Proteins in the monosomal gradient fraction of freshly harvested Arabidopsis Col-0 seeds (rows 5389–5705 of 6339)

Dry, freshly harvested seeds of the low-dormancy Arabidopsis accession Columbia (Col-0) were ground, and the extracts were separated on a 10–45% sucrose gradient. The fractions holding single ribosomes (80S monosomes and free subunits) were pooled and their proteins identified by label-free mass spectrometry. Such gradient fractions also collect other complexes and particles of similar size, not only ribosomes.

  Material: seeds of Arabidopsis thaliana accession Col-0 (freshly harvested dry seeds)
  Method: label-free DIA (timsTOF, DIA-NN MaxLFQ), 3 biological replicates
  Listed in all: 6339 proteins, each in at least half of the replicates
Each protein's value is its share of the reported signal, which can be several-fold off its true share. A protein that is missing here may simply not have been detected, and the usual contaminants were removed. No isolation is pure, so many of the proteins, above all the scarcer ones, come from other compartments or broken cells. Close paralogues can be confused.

  RAP74 – Transcription initiation factor IIF subunit alpha	3.6 ppm, found in 2 of 3
  ECT10 – YTH domain-containing family protein	3.6 ppm
  SKI3 – Tetratricopeptide repeat protein SKI3	3.6 ppm
  UBC27 – Ubiquitin-conjugating enzyme E2 27	3.6 ppm
  GYRBC – DNA gyrase subunit B, chloroplastic	3.5 ppm, found in 2 of 3
  YAO – U3 snoRNP-associated protein-like YAO	3.5 ppm, found in 2 of 3
  UPL7 – E3 ubiquitin-protein ligase UPL7	3.5 ppm, found in 2 of 3
  RH3 – DEAD-box ATP-dependent RNA helicase 3, chloroplastic	3.5 ppm, found in 2 of 3
  GAE1 – UDP-glucuronate 4-epimerase 1	3.5 ppm, found in 2 of 3
  RH51 – DEAD-box ATP-dependent RNA helicase 51	3.5 ppm
  At3g24670 – Probable pectate lyase 10	3.5 ppm, found in 2 of 3
  MWD22.9 – Gb|AAD46013.1	3.5 ppm
  GTG1 – GPCR-type G protein 1	3.5 ppm, found in 2 of 3
  MTERF24 – F19K23.4 protein	3.5 ppm
  FRS12 – Protein FAR1-RELATED SEQUENCE 12	3.5 ppm, found in 2 of 3
  SBT2.4 – Subtilisin-like protease SBT2.4	3.5 ppm
  CB5-A – Cytochrome b5 isoform A	3.5 ppm
  SNX3 – Phox (PX) domain-containing protein	3.5 ppm, found in 2 of 3
  UBP2 – Ubiquitin carboxyl-terminal hydrolase 2	3.5 ppm
  MED33B – Mediator of RNA polymerase II transcription subunit 33B	3.5 ppm
  At1g22660 – Polynucleotide adenylyltransferase family protein	3.5 ppm
  DHFS – Dihydrofolate synthetase	3.5 ppm
  RPL35AA – Large ribosomal subunit protein eL33w	3.5 ppm
  AXY9 – Protein ALTERED XYLOGLUCAN 9	3.5 ppm
  At1g76470 – NAD(P)-binding Rossmann-fold superfamily protein	3.5 ppm
  SQE6 – Squalene epoxidase 6	3.5 ppm, found in 2 of 3
  At1g65030 – At1g65030	3.5 ppm
  TAF6 – Transcription initiation factor TFIID subunit 6	3.5 ppm
  CELLULOSE SYNTHASE LIKE B4 – Magnesium transporter CorA-like family protein	3.5 ppm
  LCYB – Lycopene beta/epsilon cyclase protein	3.5 ppm
  At3g10810 – At3g10810	3.5 ppm, found in 2 of 3
  At3g26140 – Cellulase (Glycosyl hydrolase family 5) protein	3.5 ppm
  PP2B1 – F-box protein PP2-B1	3.5 ppm
  HINT – HISTIDINE TRIAD NUCLEOTIDE-BINDING 2	3.5 ppm
  RRP6L2 – Protein RRP6-like 2	3.5 ppm, found in 2 of 3
  At4g22300 – Probable carboxylesterase SOBER1-like	3.5 ppm
  MDC12.27 – At5g63300	3.4 ppm
  HDT1 – Histone deacetylase HDT1	3.4 ppm
  SHBY – Vacuolar protein sorting-associated protein, putative (DUF1162)	3.4 ppm, found in 2 of 3
  OVA5 – Lysine--tRNA ligase, chloroplastic/mitochondrial	3.4 ppm
  At2g20490 – H/ACA ribonucleoprotein complex subunit 3-like protein	3.4 ppm
  At2g31440 – Gamma-secretase subunit APH1-like	3.4 ppm, found in 2 of 3
  At5g09450 – Pentatricopeptide repeat-containing protein At5g09450, mitochondrial	3.4 ppm
  UTR5B – UDP-galactose/UDP-glucose transporter 5B	3.4 ppm, found in 2 of 3
  ACS12 – Probable aminotransferase ACS12	3.4 ppm
  At1g28030 – 2-oxoglutarate (2OG) and Fe(II)-dependent oxygenase superfamily protein	3.4 ppm, found in 2 of 3
  At4g28450 – DDB1- and CUL4-associated factor 13	3.4 ppm
  MEKK1 – Mitogen-activated protein kinase kinase kinase 1	3.4 ppm, found in 2 of 3
  At4g26790 – GDSL esterase/lipase At4g26790	3.4 ppm, found in 2 of 3
  ATTIM21L-1 – Import inner membrane translocase subunit	3.4 ppm
  At4g19880 – Glutathione S-transferase family protein	3.4 ppm
  At1g05840 – Eukaryotic aspartyl protease family protein	3.4 ppm, found in 2 of 3
  MFL1 – Protein MITOFERRINLIKE 1, chloroplastic	3.4 ppm
  NPSN12/NPSN13 – Novel plant SNARE 12	3.4 ppm, found in 2 of 3
  EMB1793 – At1g76060	3.4 ppm
  At2g04740 – BTB/POZ domain-containing protein At2g04740	3.4 ppm
  At3g60150 – NADH dehydrogenase [ubiquinone] 1 alpha subcomplex assembly factor 3	3.4 ppm, found in 2 of 3
  RDM16 – Protein RDM16	3.4 ppm
  F4F15.90 – ARM repeat superfamily protein	3.4 ppm
  XYN5 – Endo-1,4-beta-xylanase 5	3.4 ppm, found in 2 of 3
  MDN11.10 – 2-oxoglutarate (2OG) and Fe(II)-dependent oxygenase superfamily protein	3.4 ppm, found in 2 of 3
  SULTR3;1 – Sulfate transporter 3.1	3.4 ppm, found in 2 of 3
  HISN1A – ATP phosphoribosyltransferase 1, chloroplastic	3.4 ppm
  PBRP1 – Plant-specific TFIIB-related protein 1	3.4 ppm, found in 2 of 3
  ABCG11 – ABC transporter G family member 11	3.4 ppm
  RABA2B – Ras-related protein RABA2b	3.4 ppm
  IRE1B – Serine/threonine-protein kinase/endoribonuclease IRE1b	3.4 ppm
  MURE – UDP-N-acetylmuramoyl-L-alanyl-D-glutamate--2,6-diaminopimelate ligase MurE homolog, chloroplastic	3.4 ppm, found in 2 of 3
  IMPA3 – Importin subunit alpha-3	3.4 ppm
  At2g28430 – At2g28430/T1B3.5	3.4 ppm, found in 2 of 3
  At5g25070 – Neurofilament light protein	3.4 ppm
  KAO2 – Ent-kaurenoic acid oxidase 2	3.4 ppm, found in 2 of 3
  At5g27830 – Folate receptor family protein	3.4 ppm, found in 2 of 3
  At4g33110 – S-adenosyl-L-methionine-dependent methyltransferases superfamily protein	3.4 ppm
  MHF15.12 – Ribosome biogenesis protein NSA2 homolog	3.4 ppm, found in 2 of 3
  RH20 – DEAD-box ATP-dependent RNA helicase 20	3.4 ppm
  BGLU46 – Beta-glucosidase 46	3.4 ppm
  CYP721A1 – Cytochrome P450, family 721, subfamily A, polypeptide 1	3.4 ppm
  PEX6 – Peroxisomal ATPase PEX6	3.3 ppm
  CYCT1-4/CYCT1-5 – Cyclin-T1-4	3.3 ppm
  PDP1 – PWWP domain-containing protein 1	3.3 ppm, found in 2 of 3
  ABCB1 – ABC transporter B family member 1	3.3 ppm
  TBL5 – Protein trichome birefringence-like 5	3.3 ppm, found in 2 of 3
  At4g11350 – At4g11350	3.3 ppm, found in 2 of 3
  REC3 – Protein REDUCED CHLOROPLAST COVERAGE 3	3.3 ppm, found in 2 of 3
  LPXC1/LPXC5/LPXC2/… – Probable UDP-3-O-acyl-N-acetylglucosamine deacetylase 1, mitochondrial	3.3 ppm
  At3g20170 – ARM repeat superfamily protein	3.3 ppm
  At3g27390 – Uncharacterized membrane protein At3g27390	3.3 ppm
  CB5LP – Cytochrome B5-like protein	3.3 ppm
  ARFB1C – ADP-ribosylation factor	3.3 ppm
  CPK32 – Calcium-dependent protein kinase 32	3.3 ppm
  HVA22I – HVA22-like protein i	3.3 ppm, found in 2 of 3
  SRF6 – Protein STRUBBELIG-RECEPTOR FAMILY 6	3.3 ppm, found in 2 of 3
  ChiC – Class V chitinase	3.3 ppm
  GC5 – Golgin candidate 5	3.3 ppm
  GT19 – Probable xyloglucan galactosyltransferase GT19	3.3 ppm
  FH14 – Formin-like protein 14	3.3 ppm, found in 2 of 3
  F18K10.11 – F18K10.11 protein	3.3 ppm, found in 2 of 3
  TRM7B – Putative rRNA methyltransferase	3.3 ppm
  ADT1 – Arogenate dehydratase/prephenate dehydratase 1, chloroplastic	3.3 ppm, found in 2 of 3
  At3g47160 – RING/U-box superfamily protein	3.3 ppm
  PTAC6 – PLASTID TRANSCRIPTIONALLY ACTIVE protein 6, chloroplastic	3.3 ppm, found in 2 of 3
  SNL1 – Paired amphipathic helix protein Sin3-like 1	3.3 ppm
  SPS2 – Solanesyl diphosphate synthase 2, chloroplastic	3.3 ppm
  RPP8/RPP8L4 – Disease resistance protein RPP8	3.3 ppm, found in 2 of 3
  ATOZI1 – AT0ZI1 protein	3.3 ppm, found in 2 of 3
  At4g33400 – Dem-like protein	3.3 ppm, found in 2 of 3
  UBA2C – UBP1-associated protein 2C	3.3 ppm, found in 2 of 3
  OMTF3 – S-adenosyl-L-methionine-dependent methyltransferases superfamily protein	3.3 ppm, found in 2 of 3
  MHJ24.7 – At5g64090	3.3 ppm
  PU1 – Pullulanase 1, chloroplastic	3.3 ppm
  At4g14385 – Histone acetyltransferase subunit NuA4-domain protein	3.3 ppm
  UGT78D2 – Flavonol 3-O-glucosyltransferase	3.2 ppm, found in 2 of 3
  At1g15740 – Leucine-rich repeat family protein	3.2 ppm, found in 2 of 3
  RLT2 – Homeobox-DDT domain protein RLT2	3.2 ppm, found in 2 of 3
  XRCC4 – DNA repair protein XRCC4	3.2 ppm, found in 2 of 3
  At4g27250 – NAD(P)-binding Rossmann-fold superfamily protein	3.2 ppm, found in 2 of 3
  TMS – Transducin family protein / WD-40 repeat family protein	3.2 ppm
  RH10 – DEAD-box ATP-dependent RNA helicase 10	3.2 ppm, found in 2 of 3
  ACA1 – Calcium-transporting ATPase 1	3.2 ppm, found in 2 of 3
  HGPT – Hypoxanthine phosphoribosyltransferase	3.2 ppm
  SUN2 – SUN domain-containing protein 2	3.2 ppm
  DTX1 – Protein DETOXIFICATION 1	3.2 ppm, found in 2 of 3
  MQK4.11 – Uncharacterized protein At5g16380	3.2 ppm, found in 2 of 3
  IMPL1 – Phosphatase IMPL1, chloroplastic	3.2 ppm
  SBT2.2 – Subtilisin-like protease SBT2.2	3.2 ppm
  STP7 – Sugar transport protein 7	3.2 ppm, found in 2 of 3
  At2g34810 – Berberine bridge enzyme-like 16	3.2 ppm
  At2g34160 – Uncharacterized protein At2g34160	3.2 ppm
  At1g11050 – Probable receptor-like protein kinase At1g11050	3.2 ppm, found in 2 of 3
  PME53 – Probable pectinesterase 53	3.2 ppm, found in 2 of 3
  NOC4 – Protein NUCLEOLAR COMPLEX ASSOCIATED 4	3.2 ppm, found in 2 of 3
  ABCB2 – ABC transporter B family member 2	3.2 ppm
  CML35 – Probable calcium-binding protein CML35	3.2 ppm, found in 2 of 3
  APUM23 – Pumilio homolog 23	3.2 ppm, found in 2 of 3
  At1g55890 – Small ribosomal subunit protein mS78 (rPPR3a)	3.2 ppm
  At1g27900 – Probable pre-mRNA-splicing factor ATP-dependent RNA helicase DEAH4	3.2 ppm
  IP5P15 – Type II inositol polyphosphate 5-phosphatase 15	3.2 ppm
  COX6A – Cytochrome c oxidase subunit 6a, mitochondrial	3.2 ppm
  RPL24C – Probable ribosome biogenesis protein RLP24	3.2 ppm, found in 2 of 3
  At3g15890 – PTI1-like tyrosine-protein kinase At3g15890	3.2 ppm, found in 2 of 3
  FKBP42 – Peptidyl-prolyl cis-trans isomerase FKBP42	3.2 ppm
  PSI1 – Protein PSK SIMULATOR 1	3.2 ppm, found in 2 of 3
  At2g18330 – AAA-type ATPase family protein	3.2 ppm
  UKL4 – Uridine kinase-like protein 4	3.2 ppm
  CDC25 – Dual specificity phosphatase Cdc25	3.2 ppm
  At3g26990 – At3g26990	3.2 ppm, found in 2 of 3
  At3g49000 – DNA-directed RNA polymerase III subunit RPC3	3.2 ppm
  RH41 – DEAD-box ATP-dependent RNA helicase 41	3.2 ppm, found in 2 of 3
  At5g51130 – Probable RNA methyltransferase At5g51130	3.2 ppm
  PTI12 – PTI1-like tyrosine-protein kinase 2	3.2 ppm
  CBSDUF2 – DUF21 domain-containing protein At4g14230	3.2 ppm
  TOPP1/TOPP2/TOPP5 – Serine/threonine-protein phosphatase PP1 isozyme 1	3.2 ppm
  At5g11640 – At5g11640	3.2 ppm
  RAD23B – Ubiquitin receptor RAD23b	3.2 ppm
  MKP1 – Protein-tyrosine-phosphatase MKP1	3.2 ppm, found in 2 of 3
  At1g14910 – Putative clathrin assembly protein At1g14910	3.1 ppm
  EMB86 – Alanine--tRNA ligase, chloroplastic/mitochondrial	3.1 ppm, found in 2 of 3
  PCO3 – Plant cysteine oxidase 3	3.1 ppm
  ARAC6 – Rac-like GTP-binding protein ARAC6	3.1 ppm
  CpNIFS3 – Probable L-cysteine desulfhydrase, chloroplastic	3.1 ppm
  At5g26760 – Putative RNA polymerase II subunit B1 CTD phosphatase RPAP2 homolog	3.1 ppm, found in 2 of 3
  SPPL3 – Signal peptide peptidase-like 3	3.1 ppm
  NIR1 – Ferredoxin--nitrite reductase, chloroplastic	3.1 ppm, found in 2 of 3
  At3g58130 – N-acetylglucosaminylphosphatidylinositol deacetylase	3.1 ppm, found in 2 of 3
  VFP5 – Sequence-specific DNA binding transcription factor	3.1 ppm
  At1g61690 – At1g61690	3.1 ppm
  PHOX4 – Protein PHOX4	3.1 ppm, found in 2 of 3
  At5g25520 – SPOC domain / Transcription elongation factor S-II protein	3.1 ppm, found in 2 of 3
  VTE6 – Protein VTE6, chloroplastic	3.1 ppm, found in 2 of 3
  OFUT23 – O-fucosyltransferase 23	3.1 ppm, found in 2 of 3
  ABCI20 – ABC transporter I family member 20	3.1 ppm
  PME17 – Probable pectinesterase/pectinesterase inhibitor 17	3.1 ppm
  EPCR1 – Enhancer of polycomb-like protein	3.1 ppm, found in 2 of 3
  At4g24290 – MACPF domain-containing protein At4g24290	3.1 ppm
  DGK5 – Diacylglycerol kinase 5	3.1 ppm
  RUS2 – Protein root UVB sensitive 2, chloroplastic	3.1 ppm
  At1g05910 – ATPase family AAA domain-containing protein At1g05910	3.1 ppm, found in 2 of 3
  CPK11 – Calcium-dependent protein kinase 11	3.1 ppm
  MTE17.25 – At5g55530	3.1 ppm, found in 2 of 3
  URE – Urease	3.1 ppm
  MRN17.5 – ARM repeat superfamily protein	3.1 ppm, found in 2 of 3
  SPP – Stromal processing peptidase, chloroplastic	3.1 ppm, found in 2 of 3
  SYP132 – Syntaxin-132	3.1 ppm, found in 2 of 3
  MED14 – Mediator of RNA polymerase II transcription subunit 14	3.1 ppm
  XI-K – Myosin-17	3.1 ppm, found in 2 of 3
  At1g78830 – EP1-like glycoprotein 2	3.1 ppm
  CBP60A – Calmodulin-binding protein 60 A	3.1 ppm, found in 2 of 3
  HDA15 – Histone deacetylase 15	3.1 ppm
  PRP40A – Pre-mRNA-processing protein 40A	3.1 ppm
  MIF21.13 – Rrp15p protein	3.1 ppm
  EXPA13 – Expansin-A13	3.1 ppm, found in 2 of 3
  At4g24200 – Transcription elongation factor (TFIIS) family protein	3.1 ppm, found in 2 of 3
  At4g37820 – Transmembrane protein	3.1 ppm
  PRP18A – Pre-mRNA-splicing factor 18	3.1 ppm
  CAR10 – Protein C2-DOMAIN ABA-RELATED 10	3.1 ppm, found in 2 of 3
  SAV4 – ARM-repeat/Tetratricopeptide repeat (TPR)-like protein	3.1 ppm, found in 2 of 3
  At2g03430 – Ankyrin repeat family protein	3.1 ppm
  LUG – Transcriptional corepressor LEUNIG	3.1 ppm, found in 2 of 3
  EX1 – Protein EXECUTER 1, chloroplastic	3 ppm, found in 2 of 3
  At1g02020 – Nitroreductase family protein	3 ppm
  SULTR1;2 – Sulfate transporter 1.2	3 ppm, found in 2 of 3
  BCAT2 – Branched-chain-amino-acid aminotransferase 2, chloroplastic	3 ppm, found in 2 of 3
  At2g20010 – Gls protein (DUF810)	3 ppm, found in 2 of 3
  At4g31115 – DUF1997 family protein, putative (DUF1997)	3 ppm
  At3g04150 – Putative germin-like protein subfamily 1 member 2	3 ppm, found in 2 of 3
  At1g75680 – Endoglucanase 10	3 ppm
  CNX2 – GTP 3',8-cyclase, mitochondrial	3 ppm
  MAJ23.70 – Centromere protein O	3 ppm, found in 2 of 3
  PEX16 – Peroxisome biogenesis protein 16	3 ppm, found in 2 of 3
  At2g22795 – Uncharacterized protein	3 ppm
  MQN23.20 – Transmembrane protein	3 ppm, found in 2 of 3
  At3g44820 – BTB/POZ domain-containing protein At3g44820	3 ppm
  CPI1 – Cycloeucalenol cycloisomerase	3 ppm
  MED18 – Mediator of RNA polymerase II transcription subunit 18	3 ppm, found in 2 of 3
  TAF2 – Transcription initiation factor TFIID subunit 2	3 ppm
  XI-F – Myosin-12	3 ppm, found in 2 of 3
  ANU10 – Deneddylase	3 ppm
  ABCG32 – ABC transporter G family member 32	3 ppm, found in 2 of 3
  HDA6 – Histone deacetylase 6	3 ppm
  At1g75760 – At1g75760	3 ppm, found in 2 of 3
  KIN14B – Kinesin-like protein KIN-14B	3 ppm
  At2g42950 – At2g42950	3 ppm
  MXI22.13 – At5g50410	3 ppm, found in 2 of 3
  At3g57940 – RNA cytidine acetyltransferase 2	3 ppm
  At1g49730 – Probable receptor-like protein kinase At1g49730	3 ppm
  At1g24610 – F21J9.27	3 ppm
  AMY3 – Alpha-amylase 3, chloroplastic	3 ppm, found in 2 of 3
  SEU – Transcriptional corepressor SEUSS	3 ppm, found in 2 of 3
  At5g16040 – At5g16040	3 ppm
  At3g58530 – F-box protein At3g58530	2.9 ppm
  At2g18940 – Pentatricopeptide repeat-containing protein At2g18940, chloroplastic	2.9 ppm, found in 2 of 3
  INVA – Alkaline/neutral invertase A, mitochondrial	2.9 ppm
  AT2G02910.1 – At2g02910	2.9 ppm, found in 2 of 3
  CYP96A11 – Cytochrome P450, family 96, subfamily A, polypeptide 11	2.9 ppm, found in 2 of 3
  At1g21160 – Eukaryotic translation initiation factor 5B	2.9 ppm, found in 2 of 3
  MHK7.6 – At5g40830	2.9 ppm, found in 2 of 3
  MTP1 – Metal tolerance protein 1	2.9 ppm
  At1g50730 – Uncharacterized protein	2.9 ppm
  EXO70G1 – Exocyst subunit Exo70 family protein	2.9 ppm
  OPT3 – Oligopeptide transporter 3	2.9 ppm
  VPS32.1 – Vacuolar protein sorting-associated protein 32 homolog 1	2.9 ppm
  DEGP10 – Protease Do-like 10, mitochondrial	2.9 ppm, found in 2 of 3
  APC2 – Anaphase-promoting complex subunit 2	2.9 ppm, found in 2 of 3
  ATTI1 – Defensin-like protein 195	2.9 ppm, found in 2 of 3
  At3g03570 – Signal transducer, putative (DUF3550/UPF0682)	2.9 ppm
  At1g12850 – At1g12850/F13K23_8	2.9 ppm, found in 2 of 3
  CuAOgamma1 – Amine oxidase [copper-containing] gamma 1	2.9 ppm
  SPI – Protein SPIRRIG	2.9 ppm, found in 2 of 3
  At4g12980 – Cytochrome b561 and DOMON domain-containing protein At4g12980	2.9 ppm
  PPC3-1.2 – Probable protein phosphatase 2C 20	2.9 ppm, found in 2 of 3
  At1g22600 – Late embryogenesis abundant protein (LEA) family protein	2.9 ppm, found in 2 of 3
  UGD4 – UDP-glucose 6-dehydrogenase 4	2.9 ppm
  ARID6 – AT-rich interactive domain-containing protein 6	2.9 ppm
  At1g23100 – Protein groES	2.9 ppm, found in 2 of 3
  At2g01070 – Lung seven transmembrane receptor family protein	2.9 ppm
  At5g23390 – AT5g23390/T32G24_2	2.9 ppm
  IMPDH – Inosine-5'-monophosphate dehydrogenase 1	2.9 ppm
  NUG2 – Nuclear/nucleolar GTPase 2	2.9 ppm
  NDT2 – Nicotinamide adenine dinucleotide transporter 2, mitochondrial	2.9 ppm, found in 2 of 3
  NAGS1 – Probable amino-acid acetyltransferase NAGS1, chloroplastic	2.9 ppm, found in 2 of 3
  At5g40670 – Cystinosin homolog	2.9 ppm
  At1g71240 – Chromosome-partitioning protein, putative (DUF639)	2.9 ppm
  At1g77520 – O-methyltransferase family protein	2.9 ppm, found in 2 of 3
  ATG18G – Autophagy-related protein 18g	2.9 ppm, found in 2 of 3
  At1g76020 – At1g76020	2.9 ppm
  AUXILIN-LIKE3 – At1g21660	2.9 ppm, found in 2 of 3
  At1g64330 – At1g64330	2.9 ppm
  At5g65490 – Protein ecdysoneless homolog	2.9 ppm, found in 2 of 3
  ATGLSA2 – Cell division related protein-like	2.9 ppm
  ATGLSA1 – DnaJ and Myb-like DNA-binding domain-containing protein	2.9 ppm
  FIPS5 – FIP1[V]-like protein	2.9 ppm, found in 2 of 3
  TBR – Protein trichome birefringence	2.9 ppm, found in 2 of 3
  T16L24.180 – 2-(3-amino-3-carboxypropyl)histidine synthase subunit 2	2.9 ppm
  PUB4 – U-box domain-containing protein 4	2.9 ppm
  CYP81D2 – Cytochrome P450, family 81, subfamily D, polypeptide 2	2.9 ppm
  XTH4 – Xyloglucan endotransglucosylase/hydrolase protein 4	2.8 ppm, found in 2 of 3
  MIRO2 – Mitochondrial Rho GTPase 2	2.8 ppm, found in 2 of 3
  At1g05070 – At1g05070/T7A14_6	2.8 ppm
  GMT1 – Glycosylinositol phosphorylceramide mannosyl transferase 1	2.8 ppm, found in 2 of 3
  AVT6A – Amino acid transporter AVT6A	2.8 ppm
  MBD2 – Methyl-CpG-binding domain-containing protein 2	2.8 ppm, found in 2 of 3
  At1g80270 – Pentatricopeptide repeat-containing protein At1g80270, mitochondrial	2.8 ppm
  BRI1 – Protein BRASSINOSTEROID INSENSITIVE 1	2.8 ppm, found in 2 of 3
  At4g22350 – Ubiquitin C-terminal hydrolases superfamily protein	2.8 ppm, found in 2 of 3
  At3g15160 – AP-5 complex subunit zeta-1	2.8 ppm
  CYP81D8 – Cytochrome P450, family 81, subfamily D, polypeptide 8	2.8 ppm
  CKA2 – Casein kinase II subunit alpha-2	2.8 ppm
  At3g54130 – Ataxin-3 homolog	2.8 ppm
  SNAP33 – SNAP25 homologous protein SNAP33	2.8 ppm
  At5g17010 – D-xylose-proton symporter-like 2	2.8 ppm
  CAD9 – Probable cinnamyl alcohol dehydrogenase 9	2.8 ppm, found in 2 of 3
  PEX10 – Peroxisome biogenesis factor 10	2.8 ppm, found in 2 of 3
  At2g44970 – Alpha/beta-Hydrolases superfamily protein	2.8 ppm
  JMJ25 – Lysine-specific demethylase JMJ25	2.8 ppm, found in 2 of 3
  PBL19 – Probable serine/threonine-protein kinase PBL19	2.8 ppm, found in 2 of 3
  PABN1 – Polyadenylate-binding protein 1	2.8 ppm, found in 2 of 3
  AIG2A – Protein AIG2 A	2.8 ppm, found in 2 of 3
  M3KE1 – MAP3K epsilon protein kinase 1	2.8 ppm, found in 2 of 3
  At1g73970 – Obscurin-like protein	2.8 ppm, found in 2 of 3
  CLPX2 – CLP protease regulatory subunit CLPX2, mitochondrial	2.8 ppm
  FTSH7 – ATP-dependent zinc metalloprotease FTSH 7, chloroplastic	2.8 ppm, found in 2 of 3
  At3g17460 – PHD finger family protein	2.8 ppm
  PNG1 – Peptide-N(4)-(N-acetyl-beta-glucosaminyl)asparagine amidase	2.8 ppm, found in 2 of 3
  GTS1 – WD repeat-containing protein GTS1	2.8 ppm
  POLD1 – DNA polymerase delta catalytic subunit	2.8 ppm, found in 2 of 3
  PLDBETA1 – Phospholipase D beta 1	2.8 ppm, found in 2 of 3
  At1g78820/At1g78830 – EP1-like glycoprotein 1	2.8 ppm
  MVA3.2 – GPI inositol-deacylase	2.8 ppm, found in 2 of 3
  PGRL1B – PGR5-like protein 1B, chloroplastic	2.8 ppm
  GG3 – Guanine nucleotide-binding protein subunit gamma 3	2.8 ppm, found in 2 of 3
  UBP24 – Ubiquitin carboxyl-terminal hydrolase 24	2.8 ppm
  At1g21090 – At1g21090	2.8 ppm
  At2g47010 – At2g47010/F14M4.16	2.8 ppm
  AMP1 – Probable glutamate carboxypeptidase AMP1	2.8 ppm, found in 2 of 3
  At5g35200 – Putative clathrin assembly protein At5g35200	2.8 ppm
  CG1 – Zinc finger CCCH domain-containing protein 16	2.8 ppm, found in 2 of 3